**ANKRD36C, Ankyrin repeat domain-containing protein 36C in Homo sapiens**

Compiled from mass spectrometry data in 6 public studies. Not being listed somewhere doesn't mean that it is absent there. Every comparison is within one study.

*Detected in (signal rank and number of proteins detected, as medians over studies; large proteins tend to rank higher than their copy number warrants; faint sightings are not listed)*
endometrium	no. 2400 of 4000 (1 study)
iPSC-derived cardiomyocytes	no. 3400 of 6000 (1 study)

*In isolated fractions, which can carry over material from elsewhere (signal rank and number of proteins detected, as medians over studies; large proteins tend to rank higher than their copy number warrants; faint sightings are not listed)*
MDA-MB-231 cells, mitochondria	no. 470 of 2100 (1 study)

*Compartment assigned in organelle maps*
cytosol	NCI-H2009 cells

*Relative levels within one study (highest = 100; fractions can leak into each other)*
HPB-ALL cells 100, PF-382 cells 77, Jurkat cells 75, DND-41 cells 72, down to TANOUE cells 26

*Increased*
human PANC-1 pancreatic cancer cells; RMC-7977 (24 h) vs DMSO: 1.5× (n=3)